Title: Pseudomonas putida PP_0203, Tabtoxinine-beta-lactam limiting dipeptidase, putative

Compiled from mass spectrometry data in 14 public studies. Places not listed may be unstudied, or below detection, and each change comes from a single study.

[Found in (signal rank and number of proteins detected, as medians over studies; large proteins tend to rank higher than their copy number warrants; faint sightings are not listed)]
- cultured cells  no. 810 of 2000 (13 studies, middle half 640 to 1100)

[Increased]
- CRISPRi PP_0368+PP_0812+PP_0813+PP_0815 vs control strain, in Pseudomonas putida KT2440 CRISPRi strains engineered for isoprenol production: 1.9x (n=3)
- CRISPRi PP_0368+PP_0812+PP_0815+PP_2136 vs control strain, in Pseudomonas putida KT2440 CRISPRi strains engineered for isoprenol production: 2.1x (n=3)
- 0.2 mM NaF vs no NaF in crcB deletion, in Pseudomonas putida KT2440 cells in early exponential growth: 1.7x (n=3)

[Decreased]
- L-malate added to D-alanine vs D-alanine alone, in engineered Pseudomonas putida KT2440 strain grown in M9 minimal medium: quantified only in alanine (n=3)
- CRISPRi PP_0751+PP_4191 vs control strain, in Pseudomonas putida KT2440 CRISPRi strains engineered for isoprenol production: 5x (n=3)
- CRISPRi PP_0751+PP_4192 vs control strain, in Pseudomonas putida KT2440 CRISPRi strains engineered for isoprenol production: 3.4x (n=3)
- acetate-evolved clone vs parental strain, both grown in 100 mM acetate, in genome-reduced Pseudomonas putida KT2440 SEM1.4 cells grown on acetate minimal medium: quantified only in Parental (n=4)
- gacA E197K and fabB L77P double mutant vs parental strain, both grown in 100 mM acetate, in genome-reduced Pseudomonas putida KT2440 SEM1.4 cells grown on acetate minimal medium: quantified only in Parental (n=4)